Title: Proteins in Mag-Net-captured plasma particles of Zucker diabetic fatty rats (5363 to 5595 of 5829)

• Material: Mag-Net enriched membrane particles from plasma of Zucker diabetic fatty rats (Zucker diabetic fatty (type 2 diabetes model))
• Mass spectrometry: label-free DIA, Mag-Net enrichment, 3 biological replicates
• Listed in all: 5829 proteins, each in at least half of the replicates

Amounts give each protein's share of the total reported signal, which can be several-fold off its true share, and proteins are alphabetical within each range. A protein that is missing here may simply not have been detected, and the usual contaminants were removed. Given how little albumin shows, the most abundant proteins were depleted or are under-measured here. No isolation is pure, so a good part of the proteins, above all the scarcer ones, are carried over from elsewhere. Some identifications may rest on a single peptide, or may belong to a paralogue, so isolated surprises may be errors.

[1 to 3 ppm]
Abcc3 (ATP-binding cassette sub-family C member 3); Abcg3l2 (ATP-binding cassette, subfamily G (WHITE), member 3-like 2); Acadsb (Short/branched chain specific acyl-CoA dehydrogenase, mitochondrial); Acap3 (Arf-GAP with coiled-coil, ANK repeat and PH domain-containing protein); Acp5 (Tartrate-resistant acid phosphatase type 5); Ada (Adenosine deaminase); Adamts15 (ADAM metallopeptidase with thrombospondin type 1 motif, 15); Adamtsl4 (ADAMTS-like protein 4); Akr7a3 (Aldo-keto reductase family 7 member A3); Angpt2 (Angiopoietin-2); Ankle2 (Ankyrin repeat and LEM domain-containing protein 2); Aoc3 (Amine oxidase [copper-containing] 3); Aox1 (Aldehyde oxidase 1); Ap1s3 (AP complex subunit sigma); Ap5s1 (Adaptor related protein complex 5 subunit sigma 1); Arhgap15 (Rho GTPase-activating protein 15); Arhgef3 (Rho guanine nucleotide exchange factor 3); Atf6b (Activating transcription factor 6 beta); Atp7a (Copper-transporting ATPase 1); B3gnt7 (UDP-GlcNAc:betaGal beta-1,3-N-acetylglucosaminyltransferase 7); B4gat1 (Beta-1,4-glucuronyltransferase 1); Bcl10 (B-cell lymphoma/leukemia 10); Bicd1 (BICD cargo adaptor 1).
Birc2 (Baculoviral IAP repeat-containing 3); Bmt2 (S-adenosylmethionine sensor upstream of mTORC1); Carmil1 (Capping protein regulator and myosin 1 linker 1); Casc3 (Protein CASC3); Cbfb (Core-binding factor subunit beta); Ccer2 (Coiled-coil glutamate-rich protein 2); Cd163 (CD163 molecule); Cdan1 (Codanin 1); Cdh23 (Cadherin-23); Ceacam1 (Cell adhesion molecule CEACAM1); Cers5 (Ceramide synthase 5); Ces2c (Acylcarnitine hydrolase); Chchd4 (Mitochondrial intermembrane space import and assembly protein 40); Chic2 (Cysteine-rich hydrophobic domain 2); Ciao3 (Cytosolic iron-sulfur assembly component 3); Clcn6 (Chloride channel protein); Cldn3 (Claudin-3); Cln6 (CLN6, transmembrane ER protein); Cntn1 (Contactin-1); Col4a2 (Collagen type IV alpha 2 chain); Colec12 (Collectin-12); Ctif (CBP80/20-dependent translation initiation factor); Ctnna1 (Catenin alpha 1).
Dbn1 (Drebrin); Ddx20 (RNA helicase); Dhfr (Dihydrofolate reductase); Dmac2l (ATP synthase subunit s, mitochondrial); Dph2 (2-(3-amino-3-carboxypropyl)histidine synthase subunit 2); Eepd1 (Endonuclease/exonuclease/phosphatase family domain-containing protein 1); Eln (Elastin); Elovl1 (Elongation of very long chain fatty acids protein 1); Emilin3 (Elastin microfibril interfacer 3); ENSRNOG00000062762 (Ig-like domain-containing protein); ENSRNOG00000063056 (Ig-like domain-containing protein); ENSRNOG00000063148 (Ig-like domain-containing protein); ENSRNOG00000063280 (Ribosomal protein S5 C-terminal domain-containing protein); ENSRNOG00000063289 (ADP/ATP translocase); ENSRNOG00000064626 (Ig-like domain-containing protein); ENSRNOG00000064789 (Ig-like domain-containing protein); ENSRNOG00000064832 (Immunoglobulin V-set domain-containing protein); ENSRNOG00000066785 (Ig-like domain-containing protein); ENSRNOG00000067883 (Ig-like domain-containing protein); ENSRNOG00000070729 (Ig-like domain-containing protein); Esm1 (Endothelial cell-specific molecule 1); Exosc1 (Exosome component 1); Fam219b (Family with sequence similarity 219, member B).
Fars2 (Phenylalanine--tRNA ligase, mitochondrial); Fcamr (Fc fragment of IgA and IgM receptor); Fchsd1 (FCH and double SH3 domains 1); Fdx1 (Adrenodoxin, mitochondrial); Fgr (Tyrosine-protein kinase Fgr); Fhl2 (Four and a half LIM domains protein 2); Fitm2 (Fat storage-inducing transmembrane protein 2); Flvcr1 (FLVCR heme transporter 1); Foxo3 (Forkhead box O3); Galnt12 (Polypeptide N-acetylgalactosaminyltransferase); Gask1a (Golgi associated kinase 1A); Gbp6 (Guanylate binding protein family member 6); Gfer (FAD-linked sulfhydryl oxidase ALR); Gpnmb (Transmembrane glycoprotein NMB); Hacd1 (Very-long-chain (3R)-3-hydroxyacyl-CoA dehydratase); Hdhd5 (Haloacid dehalogenase like hydrolase domain containing 5); Hgh1 (Protein HGH1 homolog); Hid1 (HID1 domain containing); Hmbs (Porphobilinogen deaminase); Hnrnpm (Heterogeneous nuclear ribonucleoprotein M); Hspa1a/Hspa1b (Heat shock 70 kDa protein 1A); Hyal3 (Hyaluronidase-3); Icmt (Protein-S-isoprenylcysteine O-methyltransferase).
Igfbp6 (Insulin-like growth factor-binding protein 6); Igsf10 (Immunoglobulin superfamily member 10); Islr (Immunoglobulin superfamily containing leucine-rich repeat); Itgb1bp2 (Integrin subunit beta 1 binding protein 2); Itpkc (Inositol-trisphosphate 3-kinase C); Itprip (Inositol 1,4,5-trisphosphate receptor interacting protein); Kif7 (Kinesin family member 7); Klhl13 (Kelch-like family member 13); Lepr (Leptin receptor); Lfng (Beta-1,3-N-acetylglucosaminyltransferase lunatic fringe); Lgals3 (Galectin-3); Lilrb3a/Lilrb3b (Leukocyte immunoglobulin-like receptor subfamily B member 3A); Lnx2 (Ligand of numb-protein X 2); Lrig2 (Leucine-rich repeats and immunoglobulin-like domains 2); Lrp6 (Low-density lipoprotein receptor-related protein); Lrrk2 (non-specific serine/threonine protein kinase); Lst1 (Leukocyte specific transcript 1); Ly6g6d (Lymphocyte antigen 6 complex locus protein G6d); Ly75 (Lymphocyte antigen 75); Magee2 (MAGE family member E2); Manea (Glycoprotein endo-alpha-1,2-mannosidase); Map2k5 (Dual specificity mitogen-activated protein kinase kinase 5); Map2k7 (Dual specificity mitogen-activated protein kinase kinase 7).
Map3k3 (Mitogen activated protein kinase kinase kinase 3); Max (Protein max); Mcm5 (DNA replication licensing factor MCM5); Mcpt2 (Mast cell protease 2); Megf6 (Multiple epidermal growth factor-like domains protein 6); Miga2 (Mitoguardin 2); Mr1 (Major histocompatibility complex class I-related protein 1); Mrpl28 (39S ribosomal protein L28, mitochondrial); Mrpl35 (39S ribosomal protein L35, mitochondrial); Mrpl37 (Large ribosomal subunit protein mL37); Mrpl38 (Large ribosomal subunit protein mL38); Mrpl40 (Large ribosomal subunit protein mL40); Mrpl41 (Large ribosomal subunit protein mL41); Mrps10 (Small ribosomal subunit protein uS10m); Mrps14 (Mitochondrial ribosomal protein S14); Mrps18a (Mitochondrial ribosomal protein S18A); Mrps5 (Mitochondrial ribosomal protein S5); Mrps9 (Mitochondrial ribosomal protein S9); Ms4a1 (Membrane spanning 4-domains A1); Mt-co3 (Cytochrome c oxidase subunit 3); Mtpap (Mitochondrial poly(A) polymerase); Myo19 (Myosin XIX); Ncapd2 (Condensin complex subunit 1).
Ncapg (Non-SMC condensin I complex, subunit G); Nek3 (NIMA-related kinase 3); Nfat5 (Nuclear factor of activated T-cells 5); Nif3l1 (NIF3-like protein 1); Nme3 (Nucleoside diphosphate kinase); Nol3 (Nucleolar protein 3); Nos1ap (Carboxyl-terminal PDZ ligand of neuronal nitric oxide synthase protein); Npnt (Nephronectin); Nprl2 (NPR2-like, GATOR1 complex subunit); Nudt1 (Oxidized purine nucleoside triphosphate hydrolase); Nudt2 (Bis(5'-nucleosyl)-tetraphosphatase [asymmetrical]); Nudt7 (Nudix hydrolase 7); Nup88 (Nuclear pore complex protein Nup88); Nxpe1 (Neurexophilin and PC-esterase domain family, member 1); Otoa (Otoancorin); Pcdhga5 (Protocadherin gamma subfamily A, 1); Pcsk6 (Proprotein convertase subtilisin/kexin type 6); Pde4a (3',5'-cyclic-AMP phosphodiesterase 4A); Pde6c (Phosphodiesterase); Pdlim2 (PDZ and LIM domain protein 2); Pgap1 (GPI inositol-deacylase); Pik3r2 (Phosphatidylinositol 3-kinase regulatory subunit beta); Plekhg2 (Pleckstrin homology and RhoGEF domain containing G2).
Plod2 (Procollagen-lysine,2-oxoglutarate 5-dioxygenase 2); Plxnd1 (Plexin D1); Polr2b (DNA-directed RNA polymerase subunit beta); Polr2g (DNA-directed RNA polymerase II subunit RPB7); Polr2m (DNA-directed RNA polymerase II subunit GRINL1A); Ppp1r3f (Protein phosphatase 1 regulatory subunit 3F); Ppp2r3a (Protein phosphatase 2, regulatory subunit B'', alpha); Ptgr2 (Prostaglandin reductase 2); Ptpn2 (Tyrosine-protein phosphatase non-receptor type 2); Rab23 (RAB23, member RAS oncogene family); Rab34 (Ras-related protein Rab-34); Rbfa (Ribosome binding factor A); Rbm4b (RNA-binding protein 4B); Rdh13 (Retinol dehydrogenase 13); Rnf141 (RING finger protein 141); Rnf157 (E3 ubiquitin ligase Rnf157); Rnft1 (Ring finger protein, transmembrane 1); Rpgr-ps1 (X-linked retinitis pigmentosa GTPase regulator); Rps6kc1 (non-specific serine/threonine protein kinase); Scg3 (Secretogranin-3); Scrn2 (Secernin-2); Sema3b (Semaphorin 3B); Septin1 (Septin-1).
Serpinb1a (Leukocyte elastase inhibitor A); Set (Protein SET); Sf3b4 (Splicing factor 3B subunit 4); Sh2b3 (SH2B adapter protein 3); Shfl (Shiftless antiviral inhibitor of ribosomal frameshifting protein homolog); Sigmar1 (Sigma non-opioid intracellular receptor 1); Sipa1 (Signal-induced proliferation-associated 1); Sirt3 (Sirtuin 3); Slc24a5 (Solute carrier family 24 member 5); Slc25a25 (Mitochondrial adenyl nucleotide antiporter SLC25A25); Slc25a32 (Solute carrier family 25 member 32); Slc25a45 (Solute carrier family 25, member 45); Slc25a51 (Mitochondrial nicotinamide adenine dinucleotide transporter SLC25A51); Slc28a2 (Sodium/nucleoside cotransporter 2); Slc29a3 (Equilibrative nucleoside transporter 3); Slc36a1 (Proton-coupled amino acid transporter 1); Slc38a1 (Sodium-coupled neutral amino acid symporter 1); Slc39a6 (Zinc transporter ZIP6); Slc45a4 (Solute carrier family 45, member 4); Slfn5 (Schlafen family member 5); Smc3 (Structural maintenance of chromosomes protein 3); Snap47 (Synaptosomal-associated protein 47); Snrk (SNF-related serine/threonine-protein kinase).
Snrpf (Sm protein F); Sos2 (SOS Ras/Rho guanine nucleotide exchange factor 2); Spint2 (Serine peptidase inhibitor, Kunitz type, 2); Spon2 (Spondin-2); Srp14 (Signal recognition particle 14 kDa protein); Srpx (Sushi repeat-containing protein SRPX); St8sia3 (ST8 alpha-N-acetyl-neuraminide alpha-2,8-sialyltransferase 3); Stap1 (Signal transducing adaptor family member 1); Stard13 (StAR-related lipid transfer domain containing 13); Tarbp2 (RISC-loading complex subunit TARBP2); Tbc1d22b (TBC1 domain family, member 22B); Tfcp2 (Transcription factor CP2); Tgfbr3 (Transforming growth factor beta receptor type 3); Tjap1 (Tight junction associated protein 1); Tmem132b (Transmembrane protein 132B); Tmem181 (Transmembrane protein 181); Tp53bp1 (Tumor protein p53 binding protein 1); Tsr2 (Pre-rRNA-processing protein TSR2 homolog); Tti1 (TELO2 interacting protein 1); Ubqln4 (Ubiquilin 4); Vps13d (Vacuolar protein sorting 13 homolog D); Wdr82 (WD repeat domain 82); Whamm (WASP homolog associated with actin, golgi membranes and microtubules).
Wwp1 (HECT-type E3 ubiquitin transferase); Wwtr1 (WW domain containing transcription regulator 1); Zc3h4 (Zinc finger CCCH-type containing 4).